Title: PRELP – LRRNT domain-containing protein, Cavia porcellus

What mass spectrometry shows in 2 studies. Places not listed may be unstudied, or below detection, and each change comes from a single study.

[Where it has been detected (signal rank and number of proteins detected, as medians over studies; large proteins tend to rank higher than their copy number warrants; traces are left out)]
  sclera: #65 of 6100 (1 study)
  cochlea: #200 of 1300 (1 study)
  choroid: #1200 of 6700 (1 study)